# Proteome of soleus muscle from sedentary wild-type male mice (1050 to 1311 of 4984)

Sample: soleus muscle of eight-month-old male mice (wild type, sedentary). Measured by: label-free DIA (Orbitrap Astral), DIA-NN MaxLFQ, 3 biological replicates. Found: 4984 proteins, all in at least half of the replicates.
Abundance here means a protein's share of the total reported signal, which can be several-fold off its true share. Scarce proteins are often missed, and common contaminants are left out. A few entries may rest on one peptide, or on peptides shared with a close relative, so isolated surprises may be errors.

1050. Lamp1 (Lysosome-associated membrane glycoprotein 1): 64 ppm
1051. Psmd9 (26S proteasome non-ATPase regulatory subunit 9): 64 ppm
1052. Hnrnpc (Heterogeneous nuclear ribonucleoproteins C1/C2): 64 ppm
1053. Fabp5 (Fatty acid-binding protein 5): 64 ppm
1054. Cdh13 (Cadherin-13): 64 ppm
1055. Sec22b (Vesicle-trafficking protein SEC22b): 64 ppm
1056. Stac3 (SH3 and cysteine-rich domain-containing protein 3): 63 ppm
1057. Kyat1 (Kynurenine--oxoglutarate transaminase 1): 63 ppm
1058. Prx (Periaxin): 63 ppm
1059. Tmem126a (Transmembrane protein 126A): 63 ppm
1060. Tfg (TFG protein): 63 ppm
1061. Atp6v1a (V-type proton ATPase catalytic subunit A): 63 ppm
1062. Gstm7 (Glutathione S-transferase Mu 7): 63 ppm
1063. Myh14 (Myosin-14): 63 ppm
1064. Fus (RNA-binding protein FUS): 63 ppm
1065. Spart (Spartin): 63 ppm
1066. Dglucy (D-glutamate cyclase, mitochondrial): 63 ppm
1067. Prpf19 (Pre-mRNA-processing factor 19): 63 ppm
1068. Rab5a (Ras-related protein Rab-5A): 63 ppm
1069. Oplah (5-oxoprolinase): 62 ppm
1070. Dnajb5 (DnaJ homolog subfamily B member 5): 62 ppm
1071. Hdgf (Hepatoma-derived growth factor): 62 ppm
1072. Rpl35 (Large ribosomal subunit protein uL29): 62 ppm
1073. Lyrm4 (LYR motif-containing protein 4): 62 ppm
1074. Afg1l (AFG1-like ATPase): 62 ppm
1075. Ube2o ((E3-independent) E2 ubiquitin-conjugating enzyme UBE2O): 62 ppm
1076. Memo1 (Protein MEMO1): 62 ppm
1077. Prob1 (Proline-rich basic protein 1): 62 ppm
1078. Ptges3 (Prostaglandin E synthase 3): 62 ppm
1079. Nrdc (Nardilysin): 62 ppm
1080. Ddx3x (ATP-dependent RNA helicase DDX3X): 62 ppm
1081. Pxmp2 (Peroxisomal membrane protein 2): 62 ppm
1082. Psmb2 (Proteasome subunit beta type-2): 62 ppm
1083. Pitpna (Phosphatidylinositol transfer protein alpha isoform): 61 ppm
1084. Ap2b1 (AP-2 complex subunit beta): 61 ppm
1085. Prune1 (Exopolyphosphatase PRUNE1): 61 ppm
1086. Gnai2 (Guanine nucleotide-binding protein G(i) subunit alpha-2): 61 ppm
1087. Rtn4ip1 (NAD(P)H oxidoreductase RTN4IP1, mitochondrial): 61 ppm
1088. Eif2s2 (Eukaryotic translation initiation factor 2 subunit 2): 61 ppm
1089. Bcl2l13 (Bcl-2-like protein 13): 61 ppm
1090. Cct6a (T-complex protein 1 subunit zeta): 61 ppm
1091. Plg (Plasminogen): 61 ppm
1092. Pmpca (Mitochondrial-processing peptidase subunit alpha): 61 ppm
1093. Nars1 (Asparagine--tRNA ligase, cytoplasmic): 61 ppm
1094. Eif3l (Eukaryotic translation initiation factor 3 subunit L): 61 ppm
1095. Ppp1r9b (Neurabin-2): 60 ppm
1096. Gfm1 (Elongation factor G, mitochondrial): 60 ppm
1097. Impa1 (Inositol monophosphatase 1): 60 ppm
1098. Psmb7 (Proteasome subunit beta type-7): 60 ppm
1099. Wars1 (Tryptophan--tRNA ligase, cytoplasmic): 60 ppm
1100. Tkt (Transketolase): 60 ppm
1101. Fermt2 (Fermitin family homolog 2): 60 ppm
1102. Fbln5 (Fibulin-5): 60 ppm
1103. Tpm3-rs7 (Tropomyosin 3, related sequence 7): 60 ppm
1104. G3bp1 (Ras GTPase-activating protein-binding protein 1): 60 ppm
1105. Sae1 (SUMO-activating enzyme subunit 1): 60 ppm
1106. Tigar (Fructose-2,6-bisphosphatase TIGAR): 60 ppm
1107. Septin2 (Septin-2): 60 ppm
1108. Serpina1e (Alpha-1-antitrypsin 1-5): 60 ppm
1109. Ide (Insulin-degrading enzyme): 59 ppm
1110. Cdipt (CDP-diacylglycerol--inositol 3-phosphatidyltransferase): 59 ppm
1111. Nedd4 (E3 ubiquitin-protein ligase NEDD4): 59 ppm
1112. Ctsb (Cathepsin B): 59 ppm
1113. Arpc1a (Actin-related protein 2/3 complex subunit 1A): 59 ppm
1114. Capn3 (Calpain-3): 59 ppm
1115. Cd9 (CD9 antigen): 59 ppm
1116. Ube2k (Ubiquitin-conjugating enzyme E2 K): 59 ppm
1117. Lamp2 (Lysosome-associated membrane glycoprotein 2): 59 ppm
1118. Tcp1 (T-complex protein 1 subunit alpha): 59 ppm
1119. Actr3 (Actin-related protein 3): 59 ppm
1120. Cpped1 (Serine/threonine-protein phosphatase CPPED1): 59 ppm
1121. Dnaja3 (DnaJ homolog subfamily A member 3, mitochondrial): 58 ppm
1122. Htra2 (Serine protease HTRA2, mitochondrial): 58 ppm
1123. Ndufa1 (NADH dehydrogenase [ubiquinone] 1 alpha subcomplex subunit 1): 58 ppm
1124. Lta4h (Leukotriene A-4 hydrolase): 58 ppm
1125. Prkcq (Protein kinase C theta type): 58 ppm
1126. Akap1 (A-kinase anchor protein 1, mitochondrial): 58 ppm
1127. Eml2 (Echinoderm microtubule-associated protein-like 2): 58 ppm
1128. Dhrs7c (Dehydrogenase/reductase SDR family member 7C): 58 ppm
1129. Gsk3b (Glycogen synthase kinase-3 beta): 58 ppm
1130. Slc25a42 (Mitochondrial coenzyme A transporter SLC25A42): 58 ppm
1131. Col9a1 (Collagen alpha-1(IX) chain): 58 ppm
1132. Pter (N-acetyltaurine hydrolase): 58 ppm
1133. Rpl26 (Large ribosomal subunit protein uL24): 58 ppm
1134. Acss2 (Acetyl-coenzyme A synthetase, cytoplasmic): 58 ppm
1135. Cmpk1 (UMP-CMP kinase): 58 ppm
1136. Anxa3 (Annexin A3): 58 ppm
1137. Cars1 (Cysteine--tRNA ligase, cytoplasmic): 58 ppm
1138. Aldh1a7/Aldh1a1 (Aldehyde dehydrogenase, cytosolic 1): 58 ppm
1139. Mfn1 (Mitofusin-1): 58 ppm
1140. Ckb (Creatine kinase B-type): 58 ppm
1141. Popdc2 (Popeye domain-containing protein 2): 58 ppm
1142. Glod4 (Glyoxalase domain-containing protein 4): 57 ppm
1143. Ahsg (Alpha-2-HS-glycoprotein): 57 ppm
1144. Tmed10 (Transmembrane emp24 domain-containing protein 10): 57 ppm
1145. Dync1li2 (Cytoplasmic dynein 1 light intermediate chain 2): 57 ppm
1146. Rps26 (Small ribosomal subunit protein eS26): 57 ppm
1147. Ufd1 (Ubiquitin recognition factor in ER-associated degradation protein 1): 57 ppm
1148. Sspn (Sarcospan): 57 ppm
1149. Otub1 (Ubiquitin thioesterase OTUB1): 57 ppm
1150. Osbpl8 (Oxysterol-binding protein-related protein 8): 57 ppm
1151. Tpp1 (Tripeptidyl-peptidase 1): 57 ppm
1152. Ablim2 (Actin-binding LIM protein 2): 57 ppm
1153. Tsfm (Elongation factor Ts, mitochondrial): 57 ppm
1154. Ank1 (Ankyrin-1): 57 ppm
1155. Aldh1a1 (Aldehyde dehydrogenase 1A1): 57 ppm
1156. Rbmx (RNA-binding motif protein, X chromosome): 57 ppm
1157. Msra (Mitochondrial peptide methionine sulfoxide reductase): 57 ppm
1158. Pmpcb (Mitochondrial-processing peptidase subunit beta): 57 ppm
1159. Iars1 (Isoleucine--tRNA ligase, cytoplasmic): 57 ppm
1160. Strap (Serine-threonine kinase receptor-associated protein): 56 ppm
1161. Phkg1 (Phosphorylase b kinase gamma catalytic chain, skeletal muscle/heart isoform): 56 ppm
1162. Txlnb (Beta-taxilin): 56 ppm
1163. Mettl7a1 (Methyltransferase-like 7A1): 56 ppm
1164. Mrpl14 (Large ribosomal subunit protein uL14m): 56 ppm
1165. Eea1 (Early endosome antigen 1): 56 ppm
1166. Mfn2/Mfn1 (Mitofusin-2): 56 ppm
1167. Tnc (Tenascin): 56 ppm
1168. Srsf2 (Serine/arginine-rich splicing factor 2): 56 ppm
1169. Pdxk (Pyridoxal kinase): 56 ppm
1170. Cttn (Src substrate cortactin): 56 ppm
1171. Timm13 (Mitochondrial import inner membrane translocase subunit Tim13): 55 ppm
1172. Grpel1 (GrpE protein homolog 1, mitochondrial): 55 ppm
1173. Rabggta (Geranylgeranyl transferase type-2 subunit alpha): 55 ppm
1174. Phospho1 (Phosphoethanolamine/phosphocholine phosphatase): 55 ppm
1175. Prkar1a (cAMP-dependent protein kinase type I-alpha regulatory subunit): 55 ppm
1176. C3 (Complement C3): 55 ppm
1177. Ighv1-31 (Immunoglobulin heavy variable 1-31): 55 ppm
1178. Hmga1 (High mobility group protein HMG-I/HMG-Y): 55 ppm
1179. Apeh (Acylamino-acid-releasing enzyme): 55 ppm
1180. Xdh (Xanthine dehydrogenase/oxidase): 55 ppm
1181. H2ac15 (Histone H2A type 1-K): 55 ppm
1182. Cops6 (COP9 signalosome complex subunit 6): 55 ppm
1183. Tpd52l2 (Tumor protein D54): 55 ppm
1184. Scaf1 (Splicing factor, arginine/serine-rich 19): 55 ppm
1185. Luc7l2 (Putative RNA-binding protein Luc7-like 2): 54 ppm
1186. Ighv1-15 (Immunoglobulin heavy variable V1-18): 54 ppm
1187. Cd200 (OX-2 membrane glycoprotein): 54 ppm
1188. Cltb (Clathrin light chain B): 54 ppm
1189. Acacb (Acetyl-CoA carboxylase 2): 54 ppm
1190. Gnas (Guanine nucleotide-binding protein G(s) subunit alpha isoforms XLas): 54 ppm
1191. Phyhd1 (Phytanoyl-CoA dioxygenase domain-containing protein 1): 54 ppm
1192. Tmem143 (Transmembrane protein 143): 54 ppm
1193. Tst (Thiosulfate sulfurtransferase): 54 ppm
1194. Sri (Sorcin): 54 ppm
1195. Psme4 (Proteasome activator complex subunit 4): 54 ppm
1196. Smtn (Smoothelin): 54 ppm
1197. Timm44 (Mitochondrial import inner membrane translocase subunit TIM44): 54 ppm
1198. Tagln2 (Transgelin-2): 53 ppm
1199. Dctn1 (Dynactin subunit 1): 53 ppm
1200. Psmb4 (Proteasome subunit beta type-4): 53 ppm
1201. Mlycd (Malonyl-CoA decarboxylase, mitochondrial): 53 ppm
1202. Tns3/Tns2 (Tensin-3): 53 ppm
1203. Sbds (Ribosome maturation protein SBDS): 53 ppm
1204. Ighm (Immunoglobulin heavy constant mu): 53 ppm
1205. Hccs (Holocytochrome c-type synthase): 53 ppm
1206. Cops4 (COP9 signalosome complex subunit 4): 53 ppm
1207. Tmco1 (Calcium load-activated calcium channel): 53 ppm
1208. Acat2 (Acetyl-CoA acetyltransferase, cytosolic): 53 ppm
1209. Entpd1 (Ectonucleoside triphosphate diphosphohydrolase 1): 53 ppm
1210. Ptpn11 (Tyrosine-protein phosphatase non-receptor type 11): 53 ppm
1211. Lasp1 (LIM and SH3 domain protein 1): 53 ppm
1212. Map2k6 (Dual specificity mitogen-activated protein kinase kinase 6): 53 ppm
1213. Rala/Ralb (Ras-related protein Ral-A): 53 ppm
1214. Etfrf1 (Electron transfer flavoprotein regulatory factor 1): 53 ppm
1215. Adprh (ADP-ribosylhydrolase ARH1): 53 ppm
1216. Mup17/Mup1/Mup2 (Major urinary protein 17): 52 ppm
1217. Rnh1 (Ribonuclease inhibitor): 52 ppm
1218. Afdn (Afadin): 52 ppm
1219. Rpl38 (Large ribosomal subunit protein eL38): 52 ppm
1220. Tmx3 (Protein disulfide-isomerase TMX3): 52 ppm
1221. Uba3 (NEDD8-activating enzyme E1 catalytic subunit): 52 ppm
1222. Srsf3 (Serine/arginine-rich splicing factor 3): 52 ppm
1223. Copa (Coatomer subunit alpha): 52 ppm
1224. Hp1bp3 (Heterochromatin protein 1-binding protein 3): 52 ppm
1225. Mrpl4 (Large ribosomal subunit protein uL4m): 52 ppm
1226. Psmd1 (26S proteasome non-ATPase regulatory subunit 1): 52 ppm
1227. Postn (Periostin): 51 ppm
1228. Prps2 (Ribose-phosphate pyrophosphokinase 2): 51 ppm
1229. Prps1 (Ribose-phosphate pyrophosphokinase 1): 51 ppm
1230. Yars1 (Tyrosine--tRNA ligase, cytoplasmic): 51 ppm
1231. Ftl1 (Ferritin light chain 1): 51 ppm
1232. Tmem43 (Transmembrane protein 43): 51 ppm
1233. Prr33 (Proline-rich protein 33): 51 ppm
1234. Sirt5 (NAD-dependent protein deacylase sirtuin-5, mitochondrial): 51 ppm
1235. Me1 (NADP-dependent malic enzyme): 51 ppm
1236. Cryz (Quinone oxidoreductase): 51 ppm
1237. Uqcrh (Cytochrome b-c1 complex subunit 6, mitochondrial): 51 ppm
1238. Isoc1 (Isochorismatase domain-containing protein 1): 51 ppm
1239. Lcp1/Pls3 (Plastin-2): 51 ppm
1240. Nlrx1 (NLR family member X1): 51 ppm
1241. Col4a1 (Collagen alpha-1(IV) chain): 51 ppm
1242. Lamtor3 (Ragulator complex protein LAMTOR3): 51 ppm
1243. Psmc6 (26S proteasome regulatory subunit 10B): 51 ppm
1244. Elob (Elongin-B): 51 ppm
1245. Csde1 (Cold shock domain-containing protein E1): 51 ppm
1246. Eif4b (Eukaryotic translation initiation factor 4B): 50 ppm
1247. Uso1 (General vesicular transport factor p115): 50 ppm
1248. Dpp3 (Dipeptidyl peptidase 3): 50 ppm
1249. Vps25 (Vacuolar protein-sorting-associated protein 25): 50 ppm
1250. Nefl (Neurofilament light polypeptide): 50 ppm
1251. Bcap31 (B-cell receptor-associated protein 31): 50 ppm
1252. Ighg3 (Immunoglobulin heavy constant gamma 3): 50 ppm
1253. Rars1 (Arginine--tRNA ligase, cytoplasmic): 50 ppm
1254. Xpnpep1 (Xaa-Pro aminopeptidase 1): 50 ppm
1255. Perm1 (PGC-1 and ERR-induced regulator in muscle protein 1): 50 ppm
1256. Tmem65 (Transmembrane protein 65): 50 ppm
1257. Slc2a4 (Solute carrier family 2, facilitated glucose transporter member 4): 50 ppm
1258. Ap3b1 (AP-3 complex subunit beta-1): 50 ppm
1259. Ncam1 (Neural cell adhesion molecule 1): 49 ppm
1260. Eif3a (Eukaryotic translation initiation factor 3 subunit A): 49 ppm
1261. Chmp4b (Charged multivesicular body protein 4b): 49 ppm
1262. Tmem223 (Transmembrane protein 223): 49 ppm
1263. Eif3b (Eukaryotic translation initiation factor 3 subunit B): 49 ppm
1264. Mapkapk2/Mapkapk3 (MAP kinase-activated protein kinase 2): 49 ppm
1265. Hars1 (Histidine--tRNA ligase, cytoplasmic): 49 ppm
1266. Rpl19 (Large ribosomal subunit protein eL19): 49 ppm
1267. Apmap (Adipocyte plasma membrane-associated protein): 49 ppm
1268. Rtn3 (Reticulon-3): 49 ppm
1269. Cenpv (Centromere protein V): 49 ppm
1270. Lbr (Delta(14)-sterol reductase LBR): 49 ppm
1271. Nid2 (Nidogen-2): 49 ppm
1272. Arpc3 (Actin-related protein 2/3 complex subunit 3): 48 ppm
1273. Rhoa (Transforming protein RhoA): 48 ppm
1274. Atp5pf (ATP synthase peripheral stalk subunit F6, mitochondrial): 48 ppm
1275. Thop1 (Thimet oligopeptidase): 48 ppm
1276. Tmed4 (Transmembrane emp24 domain-containing protein 4): 48 ppm
1277. Gnb1/Gnb2 (Guanine nucleotide-binding protein G(I)/G(S)/G(T) subunit beta-1): 48 ppm
1278. Inpp4b (Type II inositol 3,4-bisphosphate 4-phosphatase): 48 ppm
1279. Pgls (6-phosphogluconolactonase): 48 ppm
1280. Hnrnph1/Hnrnph2 (Heterogeneous nuclear ribonucleoprotein H): 48 ppm
1281. Rpl36a (Large ribosomal subunit protein eL42): 48 ppm
1282. Tmem11 (Transmembrane protein 11, mitochondrial): 48 ppm
1283. Col4a2 (Collagen alpha-2(IV) chain): 48 ppm
1284. Mrps22 (Small ribosomal subunit protein mS22): 48 ppm
1285. Mecr (Enoyl-[acyl-carrier-protein] reductase, mitochondrial): 48 ppm
1286. Sfpq (Splicing factor, proline- and glutamine-rich): 48 ppm
1287. Parvb (Beta-parvin): 47 ppm
1288. Clip1/Clip2 (CAP-Gly domain-containing linker protein 1): 47 ppm
1289. Ubl5 (Ubiquitin-like protein 5): 47 ppm
1290. Ppp3ca (Protein phosphatase 3 catalytic subunit alpha): 47 ppm
1291. Ddx17/Ddx5/Ddx3y/… (Probable ATP-dependent RNA helicase DDX17): 47 ppm
1292. Tmed2 (Transmembrane emp24 domain-containing protein 2): 47 ppm
1293. Tomm40 (Mitochondrial import receptor subunit TOM40 homolog): 47 ppm
1294. RTRAF (RNA transcription, translation and transport factor protein): 47 ppm
1295. Dnajc25 (DnaJ homolog subfamily C member 25): 47 ppm
1296. Mgll (Monoglyceride lipase): 47 ppm
1297. Mat2a (S-adenosylmethionine synthase isoform type-2): 47 ppm
1298. Inmt (Indolethylamine N-methyltransferase): 47 ppm
1299. Tubb6 (Tubulin beta-6 chain): 47 ppm
1300. Vps29 (Vacuolar protein sorting-associated protein 29): 47 ppm
1301. Eif3i (Eukaryotic translation initiation factor 3 subunit I): 47 ppm
1302. Czib (CXXC motif containing zinc binding protein): 47 ppm
1303. Cops5 (COP9 signalosome complex subunit 5): 47 ppm
1304. Pam16 (Mitochondrial import inner membrane translocase subunit TIM16): 47 ppm
1305. Qki (KH domain-containing RNA-binding protein QKI): 47 ppm
1306. Adrm1 (Proteasomal ubiquitin receptor ADRM1): 47 ppm
1307. Hdhd5 (Haloacid dehalogenase-like hydrolase domain-containing 5): 47 ppm
1308. Kera (Keratocan): 46 ppm
1309. Rpl9 (Large ribosomal subunit protein uL6): 46 ppm
1310. Aldoc/Aldoa (Fructose-bisphosphate aldolase C): 46 ppm
1311. Tgfbi (Transforming growth factor-beta-induced protein ig-h3): 46 ppm